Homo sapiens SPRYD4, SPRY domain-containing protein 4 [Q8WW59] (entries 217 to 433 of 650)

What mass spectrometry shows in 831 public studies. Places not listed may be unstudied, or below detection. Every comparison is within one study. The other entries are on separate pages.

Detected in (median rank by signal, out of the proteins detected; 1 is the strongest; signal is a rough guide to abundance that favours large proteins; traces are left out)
- liver sinusoidal endothelial cells; no. 2600 of 6800 (1 study)
- KM12 cells; no. 2100 of 4300 (1 study)
- PSN1 cells; no. 3000 of 8900 (1 study)
- colon; no. 2100 of 4400 (5 studies, 1900 to 3300)
- Caco-2 cells (Homo sapiens with Severe acute respiratory syndrome coronavirus 2); no. 2300 of 5200 (3 studies, 2100 to 3500)
- white matter; no. 2600 of 6900 (1 study)
- HFF-1 cells (Homo sapiens with Human betaherpesvirus 5); no. 2300 of 5100 (1 study)
- colorectal tumor; no. 2300 of 5100 (4 studies, 1700 to 2500)
- A549 cells (Homo sapiens with Human adenovirus C serotype 5); no. 2400 of 5600 (1 study)
- AML cells; no. 2400 of 5800 (4 studies, 1900 to 3100)
- H460 cells; no. 2600 of 6500 (1 study)
- HepAD38 cells; no. 2100 of 4400 (1 study)
- bone marrow leukemic blasts; no. 1500 of 2200 (1 study)
- LPS141 cells; no. 2600 of 6600 (1 study)
- foreskin fibroblasts; no. 2700 of 7200 (1 study)
- Caco-2 cells; no. 2300 of 5200 (5 studies, 1500 to 4300)
- NCI-H838 cells; no. 1800 of 3100 (1 study)
- skin tumor; no. 2600 of 6500 (1 study)
- CA1 region of hippocampus; no. 2400 of 5300 (1 study)
- H441 cells; no. 2900 of 7700 (2 studies, 1900 to 3800)
- thoracic aorta; no. 2700 of 6800 (1 study)
- iPSC-derived cardioids; no. 2200 of 4600 (1 study)
- Hs 578T cells; no. 2400 of 5600 (2 studies, 2100 to 2800)
- BT-20 cells; no. 2500 of 6000 (2 studies, 2300 to 2800)
- A549-ACE2 cells (Homo sapiens with Severe acute respiratory syndrome coronavirus 2); no. 2600 of 6300 (1 study)
- valve interstitial cells; no. 2900 of 7600 (1 study)
- DKFZ-BT40 cells; no. 2500 of 5600 (1 study)
- MCF7-TR cells; no. 1800 of 3100 (1 study)
- peripheral blood leukemia cells; no. 2500 of 5600 (3 studies, 2000 to 2600)
- hippocampus; no. 2300 of 4700 (2 studies, 1900 to 2700)
- HD-MB03 cells; no. 2200 of 4300 (2 studies, 1800 to 2600)
- pericytes; no. 2700 of 6500 (1 study)
- HPAC cells; no. 2100 of 4100 (2 studies, 1400 to 2800)
- T24 cells; no. 2900 of 7700 (2 studies, 2500 to 3300)
- OV81.2 cells; no. 2800 of 7200 (1 study)
- LP-1 cells; no. 3000 of 8100 (1 study)
- hTERT-BJ-5ta fibroblasts; no. 1600 of 2300 (1 study)
- myospheres; no. 1700 of 2500 (1 study)
- HEK293A cells; no. 2200 of 4400 (1 study)
- kidney tubular epithelial cells; no. 3200 of 9200 (1 study)
- HEK293T cells (Homo sapiens with Severe acute respiratory syndrome coronavirus 2); no. 2400 of 5200 (1 study)
- macrophages; no. 2000 of 3600 (2 studies, 1800 to 2300)
- iPSC-derived cortical neurons; no. 2300 of 4600 (1 study)
- granulosa cells; no. 2100 of 4000 (4 studies, 1800 to 2300)
- EA.hy926 cells; no. 3000 of 7900 (2 studies, 2100 to 3900)
- HFF-1 cells; no. 2500 of 5400 (3 studies, 1900 to 3100)
- RKO cells; no. 2700 of 6500 (6 studies, 1500 to 3600)
- AML blasts; no. 2600 of 5800 (2 studies, 2400 to 2800)
- prostate tumor orthograft (Homo sapiens with Mus musculus); no. 1900 of 3000 (1 study)
- breast tumor; no. 2300 of 4600 (3 studies, 1200 to 2500)
- exocrine pancreas parenchyma; no. 1700 of 2500 (1 study)
- brain; no. 2400 of 4900 (4 studies, 820 to 2700)
- mesangial cells; no. 2800 of 6800 (1 study)
- RD cells (Homo sapiens with Enterovirus A71); no. 1700 of 2600 (1 study)
- colorectal adenoma; no. 2500 of 5200 (2 studies, 2300 to 2700)
- intestinal epithelial cell monolayers; no. 2500 of 5500 (1 study)
- A549 cells; no. 2800 of 6700 (22 studies, middle half 2200 to 3600)
- hippocampal graft (Homo sapiens with Mus musculus); no. 3000 of 7600 (1 study)
- Huh7 cells; no. 3000 of 7400 (9 studies, middle half 2400 to 3700)
- HEK293T cells; no. 2800 of 6300 (22 studies, middle half 2200 to 3300)
- SK-MEL-147 cells; no. 3100 of 8000 (1 study)
- Huh7 cells (Homo sapiens with SARS coronavirus); no. 2800 of 6500 (1 study)
- LNCaP AI cells; no. 2900 of 6700 (1 study)
- transplanted colon organoids; no. 2400 of 4700 (1 study)
- endometrium; no. 2200 of 4000 (1 study)
- HSMM-C3 cells; no. 2200 of 4100 (1 study)
- alveolar type 2 epithelial cells; no. 1800 of 2600 (1 study)
- colon organoids; no. 2600 of 5400 (2 studies, 1800 to 3400)
- cerebellum; no. 2200 of 3800 (2 studies, 1800 to 2500)
- temporal lobe; no. 2200 of 3800 (1 study)
- cerebral cortex; no. 2400 of 4600 (4 studies, 1900 to 2900)
- trophectoderm-like cells; no. 3300 of 8600 (1 study)
- acute myeloid leukemia cells; no. 2300 of 4300 (1 study)
- HCT-15 cells; no. 2600 of 5400 (1 study)
- ileum; no. 2100 of 3500 (1 study)
- Panc-1 cells; no. 2900 of 6600 (5 studies, 2500 to 3700)
- iPSC-derived retinal pigment epithelium; no. 3200 of 7600 (1 study)
- MDA-MB-231 cells; no. 2700 of 5700 (15 studies, middle half 2300 to 3300)
- entorhinal cortex; no. 2500 of 4800 (1 study)
- 143B cells; no. 2400 of 4500 (1 study)
- pancreatic cancer cell lines; no. 2200 of 3500 (1 study)
- U2OS cells; no. 2700 of 5400 (15 studies, middle half 2100 to 2900)
- OE33 cells; no. 2700 of 5500 (1 study)
- T cells; no. 2600 of 5300 (2 studies)
- breast; no. 3000 of 6600 (2 studies, 2700 to 3200)
- ES-2 cells; no. 2500 of 4800 (1 study)
- A673 cells; no. 2800 of 5900 (2 studies, 2600 to 3100)
- WaGa cells (Homo sapiens with Merkel cell polyomavirus); no. 2400 of 4200 (1 study)
- lung; no. 3100 of 7300 (4 studies, 3000 to 3800)
- dermal microvascular endothelial cells; no. 3000 of 6700 (2 studies, 2200 to 3800)
- lymphoma cell lines; no. 3500 of 9100 (1 study)
- mammary epithelial and breast cancer cell lines; no. 2400 of 4300 (1 study)
- platelets; no. 2300 of 3800 (2 studies)
- hepatic progenitor cells; no. 2200 of 3400 (1 study)
- HaCaT cells (Homo sapiens with Human alphaherpesvirus 1); no. 2800 of 5800 (1 study)
- bronchial epithelial cells; no. 2300 of 3700 (1 study)
- esophagus; no. 2900 of 5900 (2 studies, 2400 to 3300)
- embryonic stem cells; no. 3200 of 7200 (5 studies, 2200 to 3900)
- prefrontal cortex; no. 3400 of 8500 (1 study)
- PC-3 cells; no. 2900 of 6000 (8 studies, middle half 2500 to 3400)
- podocytes; no. 2000 of 2900 (1 study)
- K562 cells; no. 3100 of 6900 (16 studies, middle half 2800 to 3300)
- dental pulp stem cells; no. 2500 of 4400 (1 study)
- MDA-MB-468 cells; no. 3100 of 6700 (3 studies, 2700 to 4200)
- pancreatic cancer cells; no. 2900 of 5900 (2 studies, 1700 to 4100)
- TEX cells; no. 3100 of 6800 (1 study)
- U-87 MG cells; no. 3400 of 7900 (2 studies, 3300 to 3400)
- SK-N-BE(2) cells; no. 3100 of 6600 (2 studies, 2700 to 3400)
- brown adipocytes; no. 2100 of 3100 (1 study)
- ABC-1 cells; no. 2200 of 3300 (1 study)
- CuFi-5 cells; no. 2300 of 3700 (1 study)
- SUM159PT cells; no. 2800 of 5600 (4 studies, 1800 to 3700)
- pericytes (Homo sapiens with Human immunodeficiency virus 1 with Severe acute respiratory syndrome coronavirus 2); no. 3100 of 6500 (1 study)
- articular chondrocytes; no. 3200 of 7200 (1 study)
- blastocyst; no. 2900 of 5800 (1 study)
- A375 cells; no. 3000 of 6100 (11 studies, middle half 2300 to 3400)
- midbrain organoids; no. 3000 of 6300 (1 study)
- SK-N-SH cells; no. 2200 of 3300 (1 study)
- cardiac fibroblasts; no. 2400 of 3900 (1 study)
- LUHMES cells; no. 2600 of 4700 (2 studies, 2100 to 3200)
- enteroids; no. 3100 of 6300 (1 study)
- neural progenitor cells; no. 3300 of 7500 (2 studies, 2700 to 4000)
- myotubes; no. 2700 of 4800 (1 study)
- OVCAR-8 cells; no. 3200 of 6600 (1 study)
- NCI-H1568 cells; no. 3300 of 7200 (1 study)
- A549-hACE2 cells; no. 3200 of 6700 (1 study)
- Huh7 cells (Homo sapiens with MERS coronavirus); no. 3200 of 6900 (1 study)
- brain microvascular endothelial cells; no. 2900 of 5300 (3 studies, 2900 to 3900)
- keratinocytes; no. 2600 of 4300 (1 study)
- A549 cells (Homo sapiens with Influenza B virus); no. 2900 of 5300 (1 study)
- substantia nigra; no. 2800 of 5000 (2 studies, 2400 to 3200)
- peripheral blood mononuclear cells; no. 3000 of 5900 (3 studies, 1100 to 4100)
- HCCLM3 cells; no. 3000 of 5800 (1 study)
- A549-hACE2 cells (Homo sapiens with Severe acute respiratory syndrome coronavirus 2); no. 3200 of 6700 (1 study)
- CD34+ bone marrow cells; no. 2500 of 4100 (1 study)
- neutrophils; no. 2200 of 3200 (1 study)
- HPNE cells; no. 2800 of 4900 (1 study)
- LGG275 astrocytoma cells; no. 2900 of 5300 (1 study)
- peripheral blood leukocytes; no. 2500 of 4100 (1 study)
- Kasumi-1 cells; no. 2600 of 4300 (2 studies, 2200 to 3000)
- SH-SY5Y cells; no. 3600 of 8400 (9 studies, middle half 3300 to 4000)
- iPSC-derived macrophages; no. 2700 of 4500 (4 studies, 1900 to 4800)
- pericytes (Homo sapiens with Severe acute respiratory syndrome coronavirus 2); no. 3200 of 6500 (1 study)
- HUVEC; no. 3200 of 6500 (5 studies, 2400 to 4100)
- pancreatic stellate cells; no. 2600 of 4200 (1 study)
- gastric cancer cell lines; no. 3500 of 7500 (1 study)
- intestinal organoid monolayers (Homo sapiens with microbial community); no. 3200 of 6300 (1 study)
- neural stem cells; no. 3700 of 8400 (2 studies, 3400 to 4000)
- SK-N-BE(2) cells (Homo sapiens with Human alphaherpesvirus 3); no. 3000 of 5600 (1 study)
- CD4+CCR6+ T cells; no. 2800 of 5000 (1 study)
- Ishikawa cells; no. 3000 of 5400 (2 studies, 2500 to 3400)
- NIH:OVCAR-3 cells; no. 2800 of 4900 (1 study)
- prostate cancer organoids; no. 3400 of 7100 (1 study)
- RCC4 cells; no. 3200 of 6300 (1 study)
- low-grade serous ovarian cancer cells; no. 2400 of 3400 (1 study)
- WM239A cells; no. 3400 of 7200 (1 study)
- OCI-Ly1 cells; no. 3600 of 7900 (1 study)
- medulloblastoma tumor; no. 3700 of 8300 (1 study)
- HMy2.C1R cells; no. 3600 of 7700 (1 study)
- telencephalic organoids; no. 3100 of 5900 (1 study)
- SK-BR-3 cells; no. 2700 of 4400 (2 studies, 2300 to 3200)
- SU.86.86 cells; no. 3600 of 7900 (1 study)
- MIA PaCa-2 cells; no. 3200 of 6100 (7 studies, 1300 to 3600)
- SKOV3-IP1 cells; no. 3300 of 6300 (1 study)
- sperm; no. 2900 of 5000 (3 studies, 1300 to 3600)
- THP-1 macrophages; no. 3100 of 5500 (3 studies, 1800 to 3200)
- diffuse intrinsic pontine glioma cells; no. 2600 of 3800 (1 study)
- blood neutrophils; no. 2600 of 3800 (5 studies, 1800 to 3300)
- iPSC-derived endothelial cells; no. 3400 of 6700 (1 study)
- cardiac endothelial cells; no. 3800 of 8400 (1 study)
- SK-OV-3 cells; no. 2900 of 4900 (2 studies, 2500 to 3300)
- Flp-In T-REx 293 cells; no. 3800 of 8300 (1 study)
- stem cell-derived cardiomyocyte aggregates; no. 2600 of 4000 (1 study)
- DAOY cells; no. 3200 of 5900 (2 studies, 2500 to 4000)
- CD4+ T cells; no. 3700 of 7700 (2 studies, 2400 to 4900)
- SK-MEL-28 cells; no. 3500 of 7000 (2 studies, 1200 to 5800)
- bile duct; no. 2800 of 4600 (1 study)
- BJ-5ta cells; no. 3400 of 6400 (1 study)
- tumor pericytes; no. 3100 of 5600 (1 study)
- PNT1A cells; no. 3100 of 5300 (1 study)
- HL-60 cells; no. 3100 of 5500 (2 studies, 2500 to 3700)
- cerebral organoids; no. 3500 of 6800 (5 studies, 1900 to 3800)
- Huh7 xenograft tumor (Homo sapiens with Mus musculus); no. 2800 of 4400 (1 study)
- coronary artery smooth muscle cells; no. 2700 of 4000 (1 study)
- pancreatic duct-like organoids; no. 3000 of 5200 (2 studies, 2600 to 3500)
- GAMG cells; no. 3500 of 7000 (2 studies, 2400 to 4700)
- iPSC-derived cardiac cells; no. 3500 of 6800 (1 study)
- monocyte-derived mature dendritic cells (Homo sapiens with Human alphaherpesvirus 1); no. 2700 of 3900 (1 study)
- OPM-2 cells; no. 3800 of 8100 (1 study)
- colon cancer cells; no. 3300 of 6100 (1 study)
- SiHa cells (Homo sapiens with Human papillomavirus type 16); no. 2700 of 3900 (1 study)
- NCI-H292 cells; no. 3300 of 6000 (1 study)
- cortical organoids; no. 3400 of 6100 (1 study)
- HBEC3-KT cells; no. 2900 of 4600 (1 study)
- MRC-5 cells (Homo sapiens with Simian adenovirus Y25 with Severe acute respiratory syndrome coronavirus 2); no. 3300 of 5900 (1 study)
- luminal progenitor cells; no. 3300 of 5800 (1 study)
- SW620 cells; no. 3600 of 6800 (3 studies, 2000 to 4200)
- HCT116 cells; no. 3600 of 6700 (17 studies, middle half 2900 to 3900)
- HAP1 cells; no. 3700 of 7100 (9 studies, middle half 3400 to 4200)
- embryoid bodies; no. 3700 of 7200 (1 study)
- OECM-1 cells; no. 3600 of 6700 (1 study)
- medulloblastoma; no. 3900 of 7700 (2 studies, 3600 to 4100)
- MRC-5 cells; no. 3400 of 5900 (1 study)
- endothelial colony forming cells; no. 4100 of 8300 (1 study)
- pancreatic tumor; no. 4100 of 8200 (2 studies, 3600 to 4600)
- cervical squamous cell carcinoma cells; no. 3600 of 6300 (1 study)
- Jurkat cells; no. 3900 of 7500 (8 studies, middle half 3200 to 4200)
- ovarian clear cell carcinoma cells; no. 3500 of 6100 (1 study)
- dermal fibroblasts; no. 3500 of 5800 (6 studies, 2600 to 3700)
- dermal lymphatic endothelial cells; no. 3100 of 4600 (1 study)
- hTERT RPE-1 cells; no. 4000 of 7800 (2 studies, 3700 to 4400)
- D283 Med cells; no. 4500 of 9600 (1 study)
- Ewing sarcoma cells; no. 4000 of 7300 (1 study)
- SIG-M5 cells; no. 3600 of 5800 (1 study)
- A375R cells; no. 3500 of 5600 (1 study)
- induced hepatocytes; no. 3600 of 5900 (1 study)
- ERα-CALUX cells; no. 3200 of 4700 (1 study)